**Myc target protein 1 (MYCT1) in Homo sapiens**

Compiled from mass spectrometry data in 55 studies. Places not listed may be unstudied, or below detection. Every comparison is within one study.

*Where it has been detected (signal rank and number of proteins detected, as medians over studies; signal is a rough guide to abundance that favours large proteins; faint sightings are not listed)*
  lung microvascular endothelial cells; no. 560 of 4600 (1 study)
  endothelial colony forming cells; no. 1100 of 8300 (1 study)
  blood outgrowth endothelial cells; no. 1100 of 8300 (1 study)
  cardiac endothelial cells; no. 1300 of 8400 (1 study)
  liver endothelial cells; no. 1400 of 8400 (1 study)
  kidney endothelial cells; no. 1400 of 8500 (1 study)
  lung endothelial cells; no. 1500 of 8500 (1 study)
  blood platelets; no. 850 of 2600 (2 studies, 460 to 1200)
  brain endothelial cells; no. 1600 of 8500 (1 study)
  EA.hy926 cells; no. 1800 of 7900 (2 studies, 980 to 2700)
  aortic endothelial cells; no. 1800 of 6100 (2 studies, 1500 to 2000)
  platelets; no. 1300 of 3300 (6 studies, 410 to 1900)
  blood; no. 1500 of 3400 (1 study)
  dermal lymphatic endothelial cells; no. 1800 of 4600 (1 study)
  coronary artery endothelial cells; no. 1800 of 3900 (2 studies, 1600 to 2000)
  umbilical vein endothelial cells; no. 2200 of 5900 (3 studies, 2000 to 3000)
  spleen; no. 1600 of 3200 (1 study)
  internal thoracic artery endothelial cells; no. 1700 of 3000 (1 study)
  liver sinusoidal endothelial cells; no. 2700 of 6800 (1 study)
  endothelial cells; no. 2200 of 4300 (1 study)
  brain microvascular endothelial cells; no. 2800 of 6500 (2 studies, 1600 to 3900)
  MEG-01 cells; no. 2900 of 7300 (2 studies, 2900 to 3000)
  myocardium; no. 2800 of 6000 (1 study)
  HUVEC; no. 3300 of 7500 (4 studies, 1700 to 4200)
  occipital artery; no. 2800 of 4200 (1 study)
  heart; no. 2800 of 4200 (1 study)
  left ventricle; no. 3600 of 6700 (2 studies, 3300 to 3800)
  peripheral blood mononuclear cells; no. 3700 of 6600 (1 study)
  heart left ventricle; no. 3700 of 6800 (2 studies, 3000 to 4400)
  thoracic aorta; no. 3700 of 6800 (1 study)
  dermal microvascular endothelial cells; no. 3800 of 6500 (1 study)
  breast; no. 4100 of 7300 (1 study)
  liver; no. 4200 of 7500 (2 studies, 3400 to 5100)

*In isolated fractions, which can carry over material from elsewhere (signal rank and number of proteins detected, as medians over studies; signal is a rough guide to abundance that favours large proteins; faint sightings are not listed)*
  endothelial cells, extracellular vesicles; no. 160 of 1100 (1 study)
  blood plasma, extracellular vesicles; no. 320 of 2000 (4 studies, 190 to 380)
  HUVEC, extracellular matrix deposit; no. 500 of 1700 (1 study)

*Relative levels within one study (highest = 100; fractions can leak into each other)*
  liver sinusoidal endothelial cells 100, Kupffer cells 6

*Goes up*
  1% O2 vs 20% O2 for 7 days [primary human coronary artery endothelial cells cultured for 7 days]: 4.2-fold (n=5)
  miR-143 mimic vs scrambled control miRNA [primary human retinal endothelial cells]: 2.2-fold (n=4)
  1 mM glyoxal (48 h) vs untreated [primary human umbilical vein endothelial cells (HUVEC)]: 2.2-fold (n=4)
  1 mM glyoxal (48 h) vs untreated [primary human umbilical vein endothelial cells (HUVEC) cultured in vitro]: 1.5-fold (n=4)

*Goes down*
  adrenocortical tumour vs normal adrenal tissue [adrenal gland tissue from children]: 1.6-fold (n=32)
  triple-negative breast tumor vs matched adjacent non-tumor tissue [surgically resected breast tissue from patients with triple-negative breast cancer]: 2.5-fold (n=9)
  differentiation for 10 days vs undifferentiated, wild type [human SH-SY5Y neuroblastoma cells]: 1.9-fold (n=3)

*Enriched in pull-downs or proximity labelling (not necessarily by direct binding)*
  FLAG-YAP S127A pull-down vs GFP control pull-down [anti-FLAG pull-downs from human umbilical vein endothelial cells (HUVECs) transduced with adenovirus]: 2.8-fold (n=3)

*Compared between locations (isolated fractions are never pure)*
  blood outgrowth endothelial cells vs umbilical vein endothelial cells, both untreated [Homo sapiens]: 1.8-fold higher (n=3)
  P2 subpopulation vs unfractionated bulk sEVs [Homo sapiens cardiac progenitor cells extracellular vesicles]: 3.7-fold higher (n=4)
  P1 vs P2 subpopulation [small extracellular vesicles from human cardiac progenitor cell cultures, SEC-separated]: 2.7-fold lower (n=4)
  immortalized HCMEC/D3 cells vs primary HBMVEC [Homo sapiens]: 37-fold lower (n=3)

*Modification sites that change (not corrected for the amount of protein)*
  S107 phosphorylation (Q8N699): CRP-XL (10 µg/ml, 5 min) vs resting [washed blood platelets from healthy adult volunteers]: 3.5-fold higher (n=5)
  S108 phosphorylation (Q8N699): CRP-XL (10 µg/ml, 5 min) vs resting [washed blood platelets from healthy adult volunteers]: 2.7-fold higher (n=5)
  S112 phosphorylation (Q8N699): CRP-XL (10 µg/ml, 5 min) vs resting [washed blood platelets from healthy adult volunteers]: 10-fold higher (n=5)
  S115 phosphorylation (Q8N699): CRP-XL (10 µg/ml, 5 min) vs resting [washed blood platelets from healthy adult volunteers]: 2.2-fold higher (n=5)
  S129 phosphorylation (Q8N699): 10% serum (10 min) vs untreated [human cardiac myocytes (HCM) in culture]: 1.8-fold lower (n=4)
  S135 phosphorylation (Q8N699): CRP-XL (10 µg/ml, 5 min) vs resting [washed blood platelets from healthy adult volunteers]: 2.8-fold higher (n=5)
  S135 phosphorylation (Q8N699): advanced heart failure vs non-failing control [left ventricle myocardium of adult humans]: 2.1-fold higher (n=8)
  S138 phosphorylation (Q8N699): CRP-XL (10 µg/ml, 5 min) vs resting [washed blood platelets from healthy adult volunteers]: 2.1-fold higher (n=5)
  S138 phosphorylation (Q8N699): 10% serum (10 min) vs untreated [human cardiac myocytes (HCM) in culture]: 4.6-fold lower (n=4)
  S149 phosphorylation (Q8N699): CRP-XL (10 µg/ml, 5 min) vs resting [washed blood platelets from healthy adult volunteers]: 1.8-fold lower (n=5)
  S149 phosphorylation (Q8N699): 10% serum (10 min) vs untreated [human cardiac myocytes (HCM) in culture]: 1.7-fold higher (n=4)
  S155 phosphorylation (Q8N699): CRP-XL (10 µg/ml, 5 min) vs resting [washed blood platelets from healthy adult volunteers]: 1.3-fold higher (n=5)
  S155 phosphorylation (Q8N699): VEGFA (5 min) vs untreated [human coronary artery endothelial cells in culture]: 21-fold lower (n=4)
  S155 phosphorylation (Q8N699): VEGFA (15 min) vs untreated [human coronary artery endothelial cells in culture]: 18-fold lower (n=4)
  T219 phosphorylation (Q8N699): CRP-XL (10 µg/ml, 5 min) vs resting [washed blood platelets from healthy adult volunteers]: 1.5-fold higher (n=5)
  T219 phosphorylation (Q8N699): 10% serum (10 min) vs untreated [human cardiac myocytes (HCM) in culture]: 1.5-fold lower (n=4)
  Y225 phosphotyrosine (Q8N699): CRP-XL (10 µg/ml, 5 min) vs resting [washed blood platelets from healthy adult volunteers]: 1.4-fold lower (n=5)